Daidzin

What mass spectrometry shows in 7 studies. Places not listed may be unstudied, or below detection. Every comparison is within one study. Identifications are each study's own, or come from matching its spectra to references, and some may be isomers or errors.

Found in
cecal contents (Mus musculus)	3 studies
edible part (Glycine max)	1 study
cecal contents (Mus musculus with Clostridioides difficile)	1 study
feces (Mus musculus)	1 study
cecum (Mus musculus with Escherichia coli)	1 study
cecum (Mus musculus)	1 study
cecal contents (Mus musculus with Eggerthella lenta)	1 study
large intestine contents (Mus musculus with Eggerthella lenta)	1 study
small intestine contents (Mus musculus)	1 study
small intestine contents (Mus musculus with Eggerthella lenta)	1 study
stomach contents (Mus musculus)	1 study
mid small intestine contents (Mus musculus)	1 study
distal small intestine contents (Mus musculus)	1 study

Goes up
amoxicillin vs vehicle [luminal contents of the cecum of C57BL/6 mice]: 2.9× (n=6)
amoxicillin vs vehicle [luminal contents of the distal small intestine of C57BL/6 mice]: 3.1× (n=6)